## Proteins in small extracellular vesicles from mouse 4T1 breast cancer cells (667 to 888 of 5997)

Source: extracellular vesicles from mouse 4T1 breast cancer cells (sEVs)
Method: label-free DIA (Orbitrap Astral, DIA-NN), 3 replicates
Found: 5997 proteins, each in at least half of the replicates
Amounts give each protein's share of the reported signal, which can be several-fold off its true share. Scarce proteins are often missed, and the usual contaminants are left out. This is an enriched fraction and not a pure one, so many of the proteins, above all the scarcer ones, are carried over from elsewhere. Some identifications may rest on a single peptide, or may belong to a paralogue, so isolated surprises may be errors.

| gene | description | abundance (%) | known location |
| --- | --- | --- | --- |
| Psmc6 | 26S proteasome regulatory subunit 10B | 0.021 | cytoplasm and nucleus |
| Padi4 | Protein-arginine deiminase type-4 | 0.021 | cytoplasm and nucleus |
| Farsa | Phenylalanine--tRNA ligase alpha subunit | 0.021 | cytoplasm |
| Gstp1 | Glutathione S-transferase P 1 | 0.021 | cytoplasm and mitochondrion |
| Flnb | Filamin-B | 0.02 | cytoplasm and cell cortex |
| Capns1 | Calpain small subunit 1 | 0.02 | cytoplasm and cell membrane |
| Eif6 | Eukaryotic translation initiation factor 6 | 0.02 | cytoplasm and nucleus |
| Psma3 | Proteasome subunit alpha type-3 | 0.02 | cytoplasm and nucleus |
| Hnrnpd | Heterogeneous nuclear ribonucleoprotein D0 | 0.02 | nucleus and cytoplasm |
| Rars1 | Arginine--tRNA ligase, cytoplasmic | 0.02 | cytoplasm and cytosol |
| Mrps5 | Small ribosomal subunit protein uS5m | 0.02 | mitochondrion |
| Pelp1 | Proline-, glutamic acid- and leucine-rich protein 1 | 0.02 | nucleus and nucleolus |
| Arl4c | ADP-ribosylation factor-like protein 4C | 0.02 | cell projection and filopodium |
| Capza2 | F-actin-capping protein subunit alpha-2 | 0.02 |  |
| Hnrnpa1 | Heterogeneous nuclear ribonucleoprotein A1 | 0.02 | nucleus and cytoplasm |
| Rab13 | Ras-related protein Rab-13 | 0.02 | cell membrane and cytoplasmic vesicle membrane |
| Mpzl2 | Myelin protein zero-like protein 2 | 0.02 | membrane |
| Fabp5 | Fatty acid-binding protein 5 | 0.02 | cytoplasm and nucleus |
| Slc22a23 | Solute carrier family 22 member 23 | 0.02 | membrane |
| Cyb5r3 | NADH-cytochrome b5 reductase 3 | 0.02 | endoplasmic reticulum and mitochondrion |
| Acaca | Acetyl-CoA carboxylase 1 | 0.02 | cytoplasm and cytosol |
| Dars1 | Aspartate--tRNA ligase, cytoplasmic | 0.02 | cytoplasm |
| Vps26a | Vacuolar protein sorting-associated protein 26A | 0.02 | cytoplasm and endosome membrane |
| Tax1bp3 | Tax1-binding protein 3 | 0.02 | cytoplasm and nucleus |
| Napa | Alpha-soluble NSF attachment protein | 0.02 | cell membrane |
| Top2a | DNA topoisomerase 2-alpha | 0.02 | cytoplasm and nucleus |
| Prep | Prolyl endopeptidase | 0.02 | cytoplasm |
| Pcolce2 | Procollagen C-endopeptidase enhancer 2 | 0.019 | secreted |
| Syncrip | Heterogeneous nuclear ribonucleoprotein Q | 0.019 | nucleus and nucleoplasm |
| Fbl | rRNA 2'-O-methyltransferase fibrillarin | 0.019 | nucleus and nucleolus |
| Nans | N-acetylneuraminate-9-phosphate synthase | 0.019 | cytoplasm |
| U2af1 | Splicing factor U2AF 35 kDa subunit | 0.019 | nucleus |
| Vwa5a | von Willebrand factor A domain-containing protein 5A | 0.019 |  |
| Paics | Bifunctional phosphoribosylaminoimidazole carboxylase/phosphoribosylaminoimidazole succinocarboxamide synthetase | 0.019 |  |
| Idh1 | Isocitrate dehydrogenase [NADP] cytoplasmic | 0.019 | cytoplasm and cytosol |
| Pafah1b1 | Platelet-activating factor acetylhydrolase IB subunit beta | 0.019 | cytoplasm and cytoskeleton |
| Itga7 | Integrin alpha-7 | 0.019 | membrane |
| Cask | Peripheral plasma membrane protein CASK | 0.019 | nucleus and cytoplasm |
| Glg1 | Golgi apparatus protein 1 | 0.019 | cell membrane and Golgi |
| Ybx1 | Y-box-binding protein 1 | 0.019 | cytoplasm and nucleus |
| Pcolce | Procollagen C-endopeptidase enhancer 1 | 0.019 | secreted |
| Anapc1 | Anaphase-promoting complex subunit 1 | 0.019 |  |
| Steap2 | Metalloreductase STEAP2 | 0.019 | cell membrane and endosome membrane |
| Uba2 | SUMO-activating enzyme subunit 2 | 0.019 | cytoplasm and nucleus |
| Hgs | Hepatocyte growth factor-regulated tyrosine kinase substrate | 0.019 | cytoplasm and early endosome membrane |
| Rap2c | Ras-related protein Rap-2c | 0.019 | cytoplasm and recycling endosome membrane |
| Aph1a | Gamma-secretase subunit APH-1A | 0.019 | endoplasmic reticulum and Golgi |
| Sbds | Ribosome maturation protein SBDS | 0.019 | cytoplasm and nucleus |
| Polr2a | DNA-directed RNA polymerase II subunit RPB1 | 0.019 | nucleus and cytoplasm |
| Tep1 | Telomerase protein component 1 | 0.019 | nucleus and chromosome |
| Slc16a13 | Monocarboxylate transporter 13 | 0.019 | Golgi and cell membrane |
| Slc39a10 | Zinc transporter ZIP10 | 0.019 | cell membrane and apical cell membrane |
| Ap2b1 | AP-2 complex subunit beta | 0.019 | cell membrane and membrane |
| Rsu1 | Ras suppressor protein 1 | 0.019 |  |
| Arvcf | Splicing regulator ARVCF | 0.019 | cell junction and adherens junction |
| Slc6a8 | Sodium- and chloride-dependent creatine transporter 1 | 0.019 | cell membrane and apical cell membrane |
| H2-Q8 | H-2 class I histocompatibility antigen, Q8 alpha chain | 0.018 | membrane |
| Pygb | Glycogen phosphorylase, brain form | 0.018 |  |
| Laptm4a | Lysosomal-associated transmembrane protein 4A | 0.018 | endomembrane system and cell membrane |
| Actn4 | Alpha-actinin-4 | 0.018 | nucleus and cytoplasm |
| Plec | Plectin | 0.018 | cytoplasm and cytoskeleton |
| Abce1 | ATP-binding cassette sub-family E member 1 | 0.018 | cytoplasm and mitochondrion |
| Mtor | Serine/threonine-protein kinase mTOR | 0.018 | lysosome and endoplasmic reticulum |
| Sh3kbp1 | SH3 domain-containing kinase-binding protein 1 | 0.018 | cytoplasm and cytoskeleton |
| Lasp1 | LIM and SH3 domain protein 1 | 0.018 | cytoplasm and cell cortex |
| Casp3 | Caspase-3 | 0.018 | cytoplasm |
| Adh5 | Alcohol dehydrogenase class-3 | 0.018 | cytoplasm |
| Cse1l | Exportin-2 | 0.018 | cytoplasm and nucleus |
| Rheb | GTP-binding protein Rheb | 0.018 | endomembrane system and lysosome |
| Cab39 | Calcium-binding protein 39 | 0.018 | cytoplasm |
| Polr2c | DNA-directed RNA polymerase II subunit RPB3 | 0.018 | nucleus |
| Fermt2 | Fermitin family homolog 2 | 0.018 | cytoplasm and cell cortex |
| Pip4p2 | Type 2 phosphatidylinositol 4,5-bisphosphate 4-phosphatase | 0.018 | late endosome membrane and lysosome |
| Arpc5 | Actin-related protein 2/3 complex subunit 5 | 0.018 | cytoplasm and cytoskeleton |
| Usp14 | Ubiquitin carboxyl-terminal hydrolase 14 | 0.018 | cytoplasm and cell membrane |
| Cdk1 | Cyclin-dependent kinase 1 | 0.018 | nucleus and cytoplasm |
| Ddx6 | Probable ATP-dependent RNA helicase DDX6 | 0.018 | cytoplasm and p-body |
| Rpl38 | Large ribosomal subunit protein eL38 | 0.018 | cytoplasm |
| Rap1a | Ras-related protein Rap-1A | 0.018 | cell membrane and cell junction |
| Edil3 | EGF-like repeat and discoidin I-like domain-containing protein 3 | 0.018 | secreted |
| Arl1 | ADP-ribosylation factor-like protein 1 | 0.018 | Golgi and membrane |
| Lars1 | Leucine--tRNA ligase, cytoplasmic | 0.018 | cytoplasm |
| Cd38 | ADP-ribosyl cyclase/cyclic ADP-ribose hydrolase 1 | 0.018 | membrane |
| Rhod | Rho-related GTP-binding protein RhoD | 0.018 | cell membrane and early endosome |
| Rasa3 | Ras GTPase-activating protein 3 | 0.018 |  |
| Clic4 | Chloride intracellular channel protein 4 | 0.018 | cytoplasm and cytoskeleton |
| Hp1bp3 | Heterochromatin protein 1-binding protein 3 | 0.018 | nucleus and chromosome |
| Glo1 | Lactoylglutathione lyase | 0.018 |  |
| Ephb3 | Ephrin type-B receptor 3 | 0.018 | cell membrane and cell projection |
| Mapk13 | Mitogen-activated protein kinase 13 | 0.018 |  |
| Aldh1b1 | Aldehyde dehydrogenase X, mitochondrial | 0.017 | mitochondrion |
| Fv4 | Retrovirus-related Env polyprotein from Fv-4 locus | 0.017 |  |
| Ddx5 | Probable ATP-dependent RNA helicase DDX5 | 0.017 | nucleus and nucleolus |
| Tubg1 | Tubulin gamma-1 chain | 0.017 | cytoplasm and cytoskeleton |
| Anxa9 | Annexin A9 | 0.017 |  |
| Cpd | Carboxypeptidase D | 0.017 | cell membrane |
| Mthfd1 | C-1-tetrahydrofolate synthase, cytoplasmic | 0.017 | cytoplasm |
| Ubr4 | E3 ubiquitin-protein ligase UBR4 | 0.017 | cytoplasm and cytoskeleton |
| Kars1 | Lysine--tRNA ligase | 0.017 | cytoplasm and cytosol |
| FRRS1 | Ferric-chelate reductase 1 | 0.017 | membrane |
| Taf6 | Transcription initiation factor TFIID subunit 6 | 0.017 | nucleus |
| Ankfy1 | Rabankyrin-5 | 0.017 | cytoplasm and endosome membrane |
| Ror1 | Inactive tyrosine-protein kinase transmembrane receptor ROR1 | 0.017 | membrane and cell projection |
| Pgls | 6-phosphogluconolactonase | 0.017 | cytoplasm |
| Lman1 | Protein ERGIC-53 | 0.017 | endoplasmic reticulum and Golgi |
| Tmem176a | Transmembrane protein 176A | 0.017 | membrane |
| Insr | Insulin receptor | 0.017 | cell membrane and recycling endosome membrane |
| Gsn | Gelsolin | 0.017 | cytoplasm and cytoskeleton |
| Plscr2 | Phospholipid scramblase 2 | 0.017 | membrane |
| Rps27l | Small ribosomal subunit protein eS27-like | 0.017 |  |
| Kif5b | Kinesin-1 heavy chain | 0.017 | cytoplasm and cytoskeleton |
| Rnf213 | E3 ubiquitin-protein ligase RNF213 | 0.017 | cytoplasm and cytosol |
| Mars1 | Methionine--tRNA ligase, cytoplasmic | 0.017 | cytoplasm and cytosol |
| Eif2s3x | Eukaryotic translation initiation factor 2 subunit 3, X-linked | 0.017 | cytoplasm and cytosol |
| Cpne2 | Copine-2 | 0.017 | cytoplasm and nucleus |
| Eps8 | Epidermal growth factor receptor kinase substrate 8 | 0.017 | cytoplasm and cell cortex |
| Mcm2 | DNA replication licensing factor MCM2 | 0.017 | nucleus and chromosome |
| Septin7 | Septin-7 | 0.017 | cytoplasm and chromosome |
| Fmnl1 | Formin-like protein 1 | 0.017 | cytoplasm and cell membrane |
| Myh14 | Myosin-14 | 0.017 |  |
| Igf2r | Cation-independent mannose-6-phosphate receptor | 0.017 | Golgi and endosome membrane |
| Lmna | Prelamin-A/C | 0.017 | nucleus and nucleoplasm |
| Tuba3a | Tubulin alpha-3 chain | 0.017 | cytoplasm and cytoskeleton |
| Tpbg | Trophoblast glycoprotein | 0.016 | cell membrane |
| Xpo1 | Exportin-1 | 0.016 | cytoplasm and nucleus |
| Vps35 | Vacuolar protein sorting-associated protein 35 | 0.016 | cytoplasm and membrane |
| Tpt1 | Translationally-controlled tumor protein | 0.016 | cytoplasm |
| Nmt1 | Glycylpeptide N-tetradecanoyltransferase 1 | 0.016 | cytoplasm and cytosol |
| Arpc1b | Actin-related protein 2/3 complex subunit 1B | 0.016 | cytoplasm and cytoskeleton |
| Hmgb1 | High mobility group protein B1 | 0.016 | nucleus and cytoplasm |
| Snx18 | Sorting nexin-18 | 0.016 | endomembrane system and endosome membrane |
| Mitd1 | MIT domain-containing protein 1 | 0.016 | late endosome membrane and midbody |
| Fermt3 | Fermitin family homolog 3 | 0.016 | cell projection and podosome |
| Acta2 | Actin, aortic smooth muscle | 0.016 | cytoplasm and cytoskeleton |
| Carmil1 | F-actin-uncapping protein LRRC16A | 0.016 | cytoplasm and cytoskeleton |
| Tmed10 | Transmembrane emp24 domain-containing protein 10 | 0.016 | endoplasmic reticulum and Golgi |
| Ctsz | Cathepsin Z | 0.016 | lysosome |
| Canx | Calnexin | 0.016 | endoplasmic reticulum and mitochondrion |
| Slc2a1 | Solute carrier family 2, facilitated glucose transporter member 1 | 0.016 | cell membrane and photoreceptor inner segment |
| Pkp2 | Plakophilin-2 | 0.016 | nucleus and cell junction |
| Ly6e | Lymphocyte antigen 6E | 0.016 | cell membrane |
| Prpf8 | Pre-mRNA-processing-splicing factor 8 | 0.016 | nucleus |
| Arpc2 | Actin-related protein 2/3 complex subunit 2 | 0.016 | cytoplasm and cytoskeleton |
| Grb2 | Growth factor receptor-bound protein 2 | 0.016 | nucleus and cytoplasm |
| Isg15 | Ubiquitin-like protein ISG15 | 0.016 | cytoplasm and secreted |
| Snrnp70 | U1 small nuclear ribonucleoprotein 70 kDa | 0.016 | nucleus and nucleoplasm |
| Fam177a1 | Protein FAM177A1 | 0.016 |  |
| Rhog | Rho-related GTP-binding protein RhoG | 0.016 | cell membrane |
| Tm9sf2 | Transmembrane 9 superfamily member 2 | 0.016 | endosome membrane and Golgi |
| Eprs1 | Bifunctional glutamate/proline--tRNA ligase | 0.015 | cytoplasm and cytosol |
| Ssrp1 | FACT complex subunit SSRP1 | 0.015 | nucleus and chromosome |
| Stx7 | Syntaxin-7 | 0.015 | early endosome membrane |
| Chmp4c | Charged multivesicular body protein 4c | 0.015 | cytoplasm and cytosol |
| Srgap2 | SLIT-ROBO Rho GTPase-activating protein 2 | 0.015 | cell membrane and cell projection |
| Glmp | Glycosylated lysosomal membrane protein | 0.015 | lysosome |
| Calr | Calreticulin | 0.015 | endoplasmic reticulum and cytoplasm |
| Magoh | Protein mago nashi homolog | 0.015 | nucleus and cytoplasm |
| Cfl2 | Cofilin-2 | 0.015 | nucleus and cytoplasm |
| Tmeff1 | Tomoregulin-1 | 0.015 | cell membrane |
| Khdrbs1 | KH domain-containing, RNA-binding, signal transduction-associated protein 1 | 0.015 | nucleus and cytoplasm |
| Pafah1b2 | Platelet-activating factor acetylhydrolase IB subunit alpha2 | 0.015 | cytoplasm |
| Lrig1 | Leucine-rich repeats and immunoglobulin-like domains protein 1 | 0.015 | cell membrane |
| Cd276 | CD276 antigen | 0.015 | membrane |
| Ctps1 | CTP synthase 1 | 0.015 | cytoplasm and cytosol |
| Eif4e | Eukaryotic translation initiation factor 4E | 0.015 | cytoplasm and p-body |
| Myo9b | Unconventional myosin-IXb | 0.015 | cytoplasm and cell cortex |
| Myl12b | Myosin regulatory light chain 12B | 0.015 |  |
| Entpd3 | Ectonucleoside triphosphate diphosphohydrolase 3 | 0.015 | cell membrane |
| Ddr2 | Discoidin domain-containing receptor 2 | 0.015 | cell membrane |
| Gsto1 | Glutathione S-transferase omega-1 | 0.015 | cytoplasm and cytosol |
| Eif3m | Eukaryotic translation initiation factor 3 subunit M | 0.015 | cytoplasm |
| Dip2a | Disco-interacting protein 2 homolog A | 0.015 | cell membrane and mitochondrion |
| Frmd6 | FERM domain-containing protein 6 | 0.015 | cytoplasm and cell membrane |
| Loxl4 | Lysyl oxidase homolog 4 | 0.015 | secreted and extracellular space |
| Tgfbr1 | TGF-beta receptor type-1 | 0.015 | cell membrane and cell junction |
| Gng12 | Guanine nucleotide-binding protein G(I)/G(S)/G(O) subunit gamma-12 | 0.015 | cell membrane |
| Scamp3 | Secretory carrier-associated membrane protein 3 | 0.015 | membrane |
| Ifrd2 | Interferon-related developmental regulator 2 | 0.015 |  |
| Wasl | Actin nucleation-promoting factor WASL | 0.015 | cytoplasm and cytoskeleton |
| Smad1 | Mothers against decapentaplegic homolog 1 | 0.015 | cytoplasm and nucleus |
| Gar1 | H/ACA ribonucleoprotein complex subunit 1 | 0.015 | nucleus and nucleolus |
| Sfpq | Splicing factor, proline- and glutamine-rich | 0.015 | nucleus and cytoplasm |
| Rnpep | Aminopeptidase B | 0.015 | secreted |
| Cr1l | Complement component receptor 1-like protein | 0.015 | membrane |
| Fen1 | Flap endonuclease 1 | 0.015 | nucleus and nucleolus |
| Cmpk1 | UMP-CMP kinase | 0.015 | nucleus and cytoplasm |
| Ube2m | NEDD8-conjugating enzyme Ubc12 | 0.015 |  |
| Aco1 | Cytoplasmic aconitate hydratase | 0.015 | cytoplasm and cytosol |
| Rala | Ras-related protein Ral-A | 0.015 | cell membrane and cleavage furrow |
| Ehd3 | EH domain-containing protein 3 | 0.015 | recycling endosome membrane and cell membrane |
| Rpl19 | Large ribosomal subunit protein eL19 | 0.015 | cytoplasm |
| Hgsnat | Heparan-alpha-glucosaminide N-acetyltransferase | 0.015 | lysosome |
| Abcb1b | ATP-dependent translocase ABCB1 | 0.014 | cell membrane and apical cell membrane |
| Usp6nl | USP6 N-terminal-like protein | 0.014 | Golgi and cytoplasmic vesicle |
| Tln2 | Talin-2 | 0.014 | cytoplasm and cell junction |
| Rpl36a | Large ribosomal subunit protein eL42 | 0.014 | cytoplasm |
| Rrm1 | Ribonucleoside-diphosphate reductase large subunit | 0.014 | cytoplasm |
| Cemip2 | Cell surface hyaluronidase | 0.014 | cell membrane |
| Adk | Adenosine kinase | 0.014 | nucleus and cytoplasm |
| Memo1 | Protein MEMO1 | 0.014 |  |
| Mta2 | Metastasis-associated protein MTA2 | 0.014 | nucleus |
| Uap1l1 | UDP-N-acetylhexosamine pyrophosphorylase-like protein 1 | 0.014 |  |
| Vangl1 | Vang-like protein 1 | 0.014 | cell membrane |
| Gsr | Glutathione reductase, mitochondrial | 0.014 | mitochondrion and cytoplasm |
| Uxs1 | UDP-glucuronic acid decarboxylase 1 | 0.014 | Golgi |
| Actr1a | Alpha-centractin | 0.014 | cytoplasm and cytoskeleton |
| Krt7 | Keratin, type II cytoskeletal 7 | 0.014 |  |
| Carhsp1 | Calcium-regulated heat stable protein 1 | 0.014 | cytoplasm and p-body |
| Efr3a | Protein EFR3 homolog A | 0.014 | cell membrane and cytoplasm |
| Ptprk | Receptor-type tyrosine-protein phosphatase kappa | 0.014 | membrane |
| Ttll12 | Tubulin--tyrosine ligase-like protein 12 | 0.014 | cytoplasm and midbody |
| Stk10 | Serine/threonine-protein kinase 10 | 0.014 | cell membrane |
| Ipo5 | Importin-5 | 0.014 | cytoplasm and nucleus |
| Cdc23 | Cell division cycle protein 23 homolog | 0.014 |  |
| Pak2 | Serine/threonine-protein kinase PAK 2 | 0.014 | cytoplasm and nucleus |
| Rab5b | Ras-related protein Rab-5B | 0.014 | cell membrane and early endosome membrane |
| Nop58 | Nucleolar protein 58 | 0.014 | nucleus and nucleolus |
| Ptpa | Serine/threonine-protein phosphatase 2A activator | 0.014 | cytoplasm and nucleus |
| Spp2 | Secreted phosphoprotein 24 | 0.014 | secreted |
| Postn | Periostin | 0.014 | Golgi and secreted |
| Aldh9a1 | 4-trimethylaminobutyraldehyde dehydrogenase | 0.014 | cytoplasm and cytosol |
| Mcm7 | DNA replication licensing factor MCM7 | 0.014 | nucleus and chromosome |